# SART3 (Spliceosome associated factor 3, U4/U6 recycling protein), Sus scrofa

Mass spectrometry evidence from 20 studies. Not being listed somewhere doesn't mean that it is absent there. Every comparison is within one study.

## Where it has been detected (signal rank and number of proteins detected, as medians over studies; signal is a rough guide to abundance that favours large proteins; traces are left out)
- granulosa cells; #360 of 3700 (2 studies, 210 to 520)
- endometrium; #630 of 5100 (1 study)
- peripheral blood mononuclear cells; #730 of 2800 (1 study)
- IPEC-J2 cells (Sus scrofa with Salmonella enterica); #920 of 2100 (1 study)
- pancreas; #1900 of 6500 (2 studies, 1700 to 2000)
- left atrium; #1700 of 5200 (1 study)
- pancreatic ductal organoids; #2200 of 8300 (1 study)
- lung; #1600 of 4200 (2 studies, 1200 to 1900)
- right atrium; #1800 of 5200 (1 study)
- breast; #1200 of 2200 (1 study)
- cerebral cortex; #1700 of 4600 (1 study)
- IPEC-J2 cells; #1200 of 2000 (1 study)
- right ventricle; #1900 of 5000 (1 study)
- anterior pituitary cells; #2200 of 6400 (1 study)
- left ventricle; #2000 of 5000 (1 study)
- airway leukocytes; #1400 of 2400 (1 study)
- lung; #2000 of 4600 (1 study)
- kidney; #1800 of 3300 (1 study)
- artery; #1400 of 2100 (1 study)
- lung lower lobe; #1800 of 3200 (1 study)
- lung upper lobe; #1900 of 2900 (1 study)
- longissimus dorsi muscle; #2600 of 5100 (1 study)
- heart left ventricle; #2300 of 3500 (1 study)
- caudate nucleus; #3300 of 5100 (1 study)
- liver; #3700 of 5600 (1 study)

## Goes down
- longissimus dorsi muscle of large-body Lijiang pigs; 6 months vs 0 months old, large-body Lijiang pigs: 2.4-fold (n=3)
- longissimus dorsi muscle of small-body Lijiang pigs; 6 months vs 0 months old, small-body Lijiang pigs: 2.5-fold (n=3)